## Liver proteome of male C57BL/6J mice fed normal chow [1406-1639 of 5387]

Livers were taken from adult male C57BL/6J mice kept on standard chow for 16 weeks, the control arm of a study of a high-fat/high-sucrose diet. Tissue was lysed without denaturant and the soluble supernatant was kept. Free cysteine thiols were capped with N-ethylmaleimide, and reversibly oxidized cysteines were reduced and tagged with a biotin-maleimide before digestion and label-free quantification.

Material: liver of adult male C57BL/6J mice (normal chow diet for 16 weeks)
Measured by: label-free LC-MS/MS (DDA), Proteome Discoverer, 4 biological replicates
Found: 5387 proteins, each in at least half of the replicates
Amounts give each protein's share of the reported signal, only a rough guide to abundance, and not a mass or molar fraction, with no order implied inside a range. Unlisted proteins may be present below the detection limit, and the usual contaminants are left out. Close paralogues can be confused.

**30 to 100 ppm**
Aacs
Abcf2
Acot13
Actr1b
Adss1
Ahcyl2
Akr1b1
Alcam
Ap1m1
Ap2a1
Ap3b1
Apip
Aprt
Aqp9
Arf6
Arfgef1
Arhgdib
Arl8b
Arpc3
Atad1
Atl2
Azgp1
Blvra
C5
Ca5a
Capn1
Capns1
Casp8
Cdc5l
Cdh2
Cdk5rap3
Cds2
Cfh
Chordc1
Chp1
Ckb
Clip1
Cmah
Cmas
Cnn3
Coa7
Cops4
Cops5
Coq3
Ctif
Ctss
Cul4a
Cyp4a10
Cyp4f14
Cyp8b1
Dad1
Denr
Dhcr7
Dlg1
Dtx3l
Ecpas
Eef1e1
Eif1a
Eif3k
Eif4e
Eif4g2
Emc8
Epb41l2
Eps15l1
F2
Faf2
Fam210b
Fbp2
Fis1
Fkbp8
Galt
Gfus
Gmfb
Gmppb
Gnpnat1
Golga2
Golga4
Gpx4
Gsdmd
Gsn
Gstm4
Gstm7
H2A
H4c1
Hm13
Hmox2
Hnmt
Hnrnpa1
Hnrnpab
Hnrnpf
Hspa4l
Htatip2
Hykk
Idh3g
Ighm
Igtp
Iqgap1
Klc4
Larp1
Lgals1
Lgals3bp
Lmf1
Lmna
Lrg1
Lrrfip1
Lsr
Macf1
Macrod1
Mal2
Man1a1
Map2k1
Map2k2
Memo1
Mesd
Metap2
Mgll
Micos10
Mocs1
Mrps22
Mthfs
Mug2
Mybbp1a
Myg1
Myl9
Mylk
Myo18a
Nans
Nap1l1
Ncln
Ndufa2
Ndufaf2
Ndufb9
Ndufc2
Ndufs6
Nploc4
Nrdc
Nsun2
Ociad2
Ostf1
OTTMUSWSBG00059284
Oxsm
Pacsin2
Pafah1b1
Palmd
Parp9
Parva
Pdcd5
Pdxdc1
Pex5
Plxnb2
Ppcs
Preb
Prkar1a
Prpsap1
Psmd14
Psmd8
Ptpa
Ptpn6
Ptrh2
Pxmp2
Pycr3
Q5EBG8, Uncharacterized protein C1orf50 homolog
Qki
Rab8a
Rabggta
Ranbp1
Rangap1
Rdh16
Rock1
Rpl35a
Rps23
Rsu1
Samm50
Scarb1
Sec11a
Sec23b
Sec23ip
Sec62
Selenoo
Sephs1
Septin11
Sirt5
Slc25a42
Slc25a45
Slco2b1
Slirp
Slmap
Snap47
Soat2
Sptbn2
Srp14
Srsf3
Stat2
Stom
Sumo2
Surf4
Syap1
Taco1
Tbca
Tbcel
Tbl2
Thrap3
Timm13
Tjp1
Tjp2
Tln2
Tm7sf2
Tmed4
Tmed7
Tmed9
Tmem14c
Tmem214
Tnks1bp1
Tnpo1
Tpp1
Tsn
Txndc12
U2af1
U2af2
Uap1
Ubap2l
Ubxn4
Ufd1
Ugt3a1
Urad
Usp24
Usp47
Vat1
Vps13c
Vps26a
Xpnpep1
Xpo1
Ykt6
Ythdf3